## LOC100156073 (myeloid cell nuclear differentiation antigen-like protein), Sus scrofa [XP_020946472.1]

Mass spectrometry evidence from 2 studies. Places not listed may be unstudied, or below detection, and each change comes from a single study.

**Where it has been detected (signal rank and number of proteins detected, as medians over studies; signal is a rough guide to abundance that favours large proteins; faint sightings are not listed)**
- lung lower lobe	rank 1400 of 3200 (1 study)
- lung upper lobe	rank 1400 of 2900 (1 study)
- airway leukocytes	rank 1400 of 2400 (1 study)